**Chlamydomonas reinhardtii SAM domain-containing protein (CHLRE_16g687182v5)**

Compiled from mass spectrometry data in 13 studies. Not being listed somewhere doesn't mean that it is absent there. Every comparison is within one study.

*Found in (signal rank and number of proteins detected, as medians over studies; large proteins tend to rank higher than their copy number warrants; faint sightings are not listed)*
cultured cells [no. 1300 of 2900 (12 studies, middle half 1000 to 1700)]

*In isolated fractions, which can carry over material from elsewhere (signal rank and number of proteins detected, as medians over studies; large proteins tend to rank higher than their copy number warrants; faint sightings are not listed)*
cultured cells, nucleus [no. 52 of 460 (1 study)]

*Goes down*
Chlamydomonas reinhardtii cells grown photoautotrophically in TP medium (strains CC-124, CC-125 and CC-4375 IFT46::YFP) | high light for 24 h vs normal light | 1.7x (n=12)

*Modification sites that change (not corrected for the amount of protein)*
S2 phosphorylation (CHLRE_16g687182v5): Chlamydomonas reinhardtii cells | PetD ΔN vs wild type | 2.4x lower (n=4)